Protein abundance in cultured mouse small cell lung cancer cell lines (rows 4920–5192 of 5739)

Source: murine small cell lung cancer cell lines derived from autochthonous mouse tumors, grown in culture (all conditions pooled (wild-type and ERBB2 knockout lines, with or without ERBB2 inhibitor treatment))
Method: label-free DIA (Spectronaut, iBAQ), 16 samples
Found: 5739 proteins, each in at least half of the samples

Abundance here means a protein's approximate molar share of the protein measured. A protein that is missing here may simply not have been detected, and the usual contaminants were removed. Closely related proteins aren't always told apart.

4920. Aldoc  1.5 ppm, detected in 13 of 16
4921. Rtkn  1.5 ppm
4922. Dclk1  1.5 ppm, detected in 12 of 16
4923. Mphosph8  1.5 ppm
4924. Usp33  1.5 ppm
4925. Shroom1  1.5 ppm, detected in 15 of 16
4926. Wdr83  1.5 ppm
4927. Tns1  1.5 ppm
4928. Zfyve1  1.5 ppm
4929. Synpo  1.5 ppm
4930. Stau2  1.5 ppm
4931. Pik3r4  1.5 ppm
4932. Stat5b  1.4 ppm
4933. Lancl2  1.4 ppm, detected in 15 of 16
4934. Arhgap19  1.4 ppm, detected in 15 of 16
4935. Afg2b  1.4 ppm
4936. Rc3h1  1.4 ppm
4937. Noct  1.4 ppm, detected in 15 of 16
4938. Nr2f6  1.4 ppm
4939. Hps6  1.4 ppm
4940. Med12  1.4 ppm
4941. Stk25  1.4 ppm
4942. Errfi1  1.4 ppm, detected in 10 of 16
4943. Mtmr9  1.4 ppm
4944. Rgp1  1.4 ppm, detected in 14 of 16
4945. Tbcel  1.4 ppm, detected in 14 of 16
4946. Xaf1  1.4 ppm
4947. Usp6nl  1.4 ppm
4948. Ttf2  1.4 ppm
4949. Prr11  1.4 ppm, detected in 15 of 16
4950. Cep41  1.4 ppm
4951. Trim27  1.4 ppm
4952. Mtrr  1.4 ppm
4953. Zyg11b  1.4 ppm
4954. Gripap1  1.4 ppm
4955. Med7  1.4 ppm
4956. Troap  1.4 ppm, detected in 15 of 16
4957. Ammecr1  1.4 ppm, detected in 14 of 16
4958. Tlk2  1.4 ppm
4959. Klhl9  1.4 ppm
4960. Tsc2  1.4 ppm
4961. Lrrc58  1.4 ppm, detected in 13 of 16
4962. Smurf1  1.4 ppm, detected in 14 of 16
4963. Pex6  1.4 ppm
4964. Loxl4  1.4 ppm
4965. Inpp5b  1.4 ppm
4966. Fbxw11  1.4 ppm, detected in 15 of 16
4967. Ino80c  1.4 ppm, detected in 15 of 16
4968. Vgll4  1.4 ppm
4969. Mid1ip1  1.4 ppm, detected in 13 of 16
4970. Tdrd3  1.3 ppm
4971. Pus7l  1.3 ppm
4972. Nup210  1.3 ppm
4973. Pja1  1.3 ppm
4974. Usp48  1.3 ppm
4975. Pacs2  1.3 ppm
4976. Mki67  1.3 ppm
4977. Hspg2  1.3 ppm
4978. Arl14ep  1.3 ppm, detected in 13 of 16
4979. Jak1  1.3 ppm
4980. Acvr1  1.3 ppm
4981. Vps37a  1.3 ppm, detected in 15 of 16
4982. Rbck1  1.3 ppm
4983. Tnfrsf10b  1.3 ppm
4984. Smarcd1  1.3 ppm
4985. Ankib1  1.3 ppm
4986. Kctd3  1.3 ppm, detected in 14 of 16
4987. Fam193a  1.3 ppm
4988. Gdpgp1  1.3 ppm
4989. Ap4b1  1.3 ppm
4990. Taf5l  1.3 ppm
4991. Acsl1  1.3 ppm
4992. Arhgap27  1.3 ppm
4993. Ercc2  1.3 ppm, detected in 15 of 16
4994. Bcas3  1.3 ppm
4995. Pstpip2  1.3 ppm, detected in 12 of 16
4996. Mrtfb  1.3 ppm
4997. Nexn  1.3 ppm, detected in 15 of 16
4998. Fbxo38  1.3 ppm
4999. Rai1  1.3 ppm
5000. Nbea  1.3 ppm
5001. Arhgef10  1.3 ppm
5002. Tbc1d9b  1.3 ppm
5003. Mocs1  1.3 ppm, detected in 15 of 16
5004. Kif21a  1.3 ppm
5005. Rint1  1.3 ppm
5006. Pde4dip  1.3 ppm
5007. Eef2kmt  1.3 ppm
5008. Scd1  1.3 ppm
5009. Rc3h2  1.3 ppm
5010. Fbxo5  1.3 ppm
5011. Men1  1.3 ppm
5012. Rbfa  1.3 ppm
5013. Foxm1  1.3 ppm, detected in 13 of 16
5014. Ppp4r3b  1.2 ppm
5015. Tbc1d22a  1.2 ppm
5016. Pi4k2b  1.2 ppm
5017. Vps13a  1.2 ppm
5018. Trappc13  1.2 ppm, detected in 14 of 16
5019. Nsd3  1.2 ppm
5020. Dtx3l  1.2 ppm
5021. Herc2  1.2 ppm
5022. Klc4  1.2 ppm
5023. Ssbp3  1.2 ppm
5024. Kif3c  1.2 ppm
5025. Mapk8  1.2 ppm
5026. Mgat4b  1.2 ppm
5027. Arnt  1.2 ppm
5028. Agpat2  1.2 ppm, detected in 10 of 16
5029. Habp4  1.2 ppm
5030. Tpmt  1.2 ppm
5031. Ftsj1  1.2 ppm, detected in 15 of 16
5032. Trappc12  1.2 ppm
5033. Haus3  1.2 ppm, detected in 15 of 16
5034. Qsox2  1.2 ppm
5035. Apobr  1.2 ppm
5036. Atn1  1.2 ppm
5037. Pcgf6  1.2 ppm, detected in 12 of 16
5038. Parp4  1.2 ppm
5039. Bmi1  1.2 ppm, detected in 14 of 16
5040. Tsc22d4  1.2 ppm, detected in 14 of 16
5041. Ncapd3  1.2 ppm
5042. Snupn  1.2 ppm, detected in 15 of 16
5043. Dpcd  1.2 ppm
5044. Meak7  1.2 ppm
5045. Rnf10  1.2 ppm
5046. Rnf25  1.2 ppm
5047. Tmem201  1.2 ppm, detected in 15 of 16
5048. Ints11  1.2 ppm
5049. Tent4b  1.2 ppm
5050. Zfyve19  1.2 ppm
5051. Ank2  1.2 ppm, detected in 11 of 16
5052. Orc3  1.2 ppm
5053. Pld3  1.2 ppm
5054. Telo2  1.2 ppm
5055. Atp6v0a2  1.2 ppm
5056. Arvcf  1.2 ppm
5057. Upp1  1.2 ppm, detected in 10 of 16
5058. Usp30  1.2 ppm
5059. Mapk8ip3  1.2 ppm
5060. Mtif2  1.2 ppm, detected in 15 of 16
5061. Ptpn14  1.2 ppm
5062. Ppp1r13b  1.1 ppm
5063. Cog1  1.1 ppm
5064. Synj1  1.1 ppm
5065. Retreg3  1.1 ppm
5066. Sorbs1  1.1 ppm
5067. Gsdme  1.1 ppm, detected in 8 of 16
5068. Ap5b1  1.1 ppm, detected in 15 of 16
5069. Exoc6b  1.1 ppm
5070. Crtap  1.1 ppm, detected in 11 of 16
5071. Met  1.1 ppm
5072. Phaf1  1.1 ppm
5073. Tnfaip2  1.1 ppm
5074. Synj2  1.1 ppm, detected in 15 of 16
5075. Parl  1.1 ppm, detected in 15 of 16
5076. Atg2b  1.1 ppm
5077. Wdr44  1.1 ppm
5078. Repin1  1.1 ppm
5079. Tti2  1.1 ppm
5080. Tgfbrap1  1.1 ppm
5081. Med13l  1.1 ppm, detected in 10 of 16
5082. Zfp91  1.1 ppm, detected in 15 of 16
5083. Dmxl1  1.1 ppm
5084. Zcchc2  1.1 ppm
5085. Pcbp4  1.1 ppm, detected in 15 of 16
5086. Obi1  1.1 ppm, detected in 15 of 16
5087. Ofd1  1.1 ppm, detected in 15 of 16
5088. Traf3ip2  1.1 ppm, detected in 13 of 16
5089. Me3  1.1 ppm, detected in 14 of 16
5090. Hdac10  1.1 ppm
5091. Slc44a3  1.1 ppm, detected in 14 of 16
5092. Irak1  1.1 ppm
5093. Gfod1  1.1 ppm
5094. Topbp1  1.1 ppm
5095. Crbn  1.1 ppm, detected in 15 of 16
5096. Med16  1.1 ppm
5097. Pkp4  1.1 ppm
5098. Farp2  1.1 ppm
5099. Chst14  1.1 ppm
5100. Virma  1.1 ppm
5101. Dnah1  1.1 ppm, detected in 15 of 16
5102. Incenp  1.1 ppm
5103. Gkap1  1.1 ppm, detected in 14 of 16
5104. Ldhb  1.1 ppm, detected in 13 of 16
5105. Tgs1  1.1 ppm
5106. Wdr91  1.1 ppm
5107. Ccbe1  1.1 ppm, detected in 15 of 16
5108. Map4k3  1.1 ppm
5109. Ttk  1.1 ppm, detected in 14 of 16
5110. Bmpr2  1.1 ppm, detected in 13 of 16
5111. Col4a2  1.1 ppm
5112. Mon2  1.1 ppm
5113. Arhgap21  1.1 ppm
5114. Trim32  1.1 ppm
5115. Ube4a  1.1 ppm
5116. Atg13  1 ppm
5117. Syvn1  1 ppm, detected in 14 of 16
5118. Wdr7  1 ppm
5119. Myo10  1 ppm
5120. Naaa  1 ppm
5121. Rad17  1 ppm
5122. Prorp  1 ppm
5123. Spty2d1  1 ppm, detected in 15 of 16
5124. Ralgps2  1 ppm
5125. Sbf1  1 ppm
5126. Xrcc4  1 ppm
5127. Kif5c  1 ppm, detected in 13 of 16
5128. Efcab7  1 ppm, detected in 14 of 16
5129. Arhgef17  1 ppm
5130. Samd4b  1 ppm
5131. Dmd  1 ppm
5132. Nectin1  1 ppm
5133. Bcl9l  1 ppm, detected in 14 of 16
5134. Sowahb  1 ppm, detected in 12 of 16
5135. Ivl  1 ppm
5136. Orc5  1 ppm, detected in 15 of 16
5137. Parp2  1 ppm
5138. Tep1  1 ppm
5139. Acad10  0.99 ppm
5140. Tle3  0.99 ppm
5141. Rab4b  0.99 ppm
5142. Rnf220  0.99 ppm, detected in 13 of 16
5143. Kdm1b  0.99 ppm
5144. Il18r1  0.99 ppm, detected in 13 of 16
5145. Dusp10  0.98 ppm
5146. Parg  0.98 ppm
5147. Trmt13  0.98 ppm, detected in 15 of 16
5148. Pik3r1  0.98 ppm
5149. Tcf20  0.98 ppm
5150. B3GNT2  0.98 ppm
5151. Cdc45  0.98 ppm, detected in 15 of 16
5152. Ubr1  0.98 ppm
5153. Agpat4  0.98 ppm, detected in 15 of 16
5154. Gfod2  0.98 ppm
5155. C4b  0.98 ppm, detected in 15 of 16
5156. Chd8  0.97 ppm
5157. Haus4  0.97 ppm
5158. Recql  0.97 ppm
5159. Ntan1  0.97 ppm, detected in 13 of 16
5160. Ank3  0.96 ppm, detected in 12 of 16
5161. Amotl2  0.96 ppm, detected in 15 of 16
5162. Dync2i2  0.96 ppm
5163. Tmf1  0.95 ppm
5164. Zswim8  0.95 ppm
5165. Phf12  0.95 ppm
5166. Bcar3  0.95 ppm
5167. Mib1  0.94 ppm
5168. Ptprf  0.94 ppm
5169. Scrn3  0.94 ppm
5170. Gzf1  0.94 ppm, detected in 15 of 16
5171. Cbs  0.93 ppm, detected in 11 of 16
5172. Edem3  0.93 ppm
5173. Med24  0.93 ppm
5174. Slc9a1  0.92 ppm, detected in 15 of 16
5175. Cog6  0.92 ppm, detected in 14 of 16
5176. Pnisr  0.92 ppm
5177. Snip1  0.92 ppm, detected in 15 of 16
5178. Tug1  0.92 ppm
5179. Polr3c  0.92 ppm
5180. Plod2  0.92 ppm
5181. Parp14  0.91 ppm
5182. Pex1  0.91 ppm
5183. Slc1a4  0.91 ppm, detected in 15 of 16
5184. Fmnl1  0.9 ppm
5185. Terf2ip  0.9 ppm, detected in 14 of 16
5186. Net1  0.9 ppm, detected in 14 of 16
5187. Nf1  0.9 ppm
5188. Fam185a  0.89 ppm, detected in 12 of 16
5189. Agrn  0.89 ppm
5190. Mtg1  0.89 ppm
5191. Dym  0.89 ppm
5192. Trim24  0.89 ppm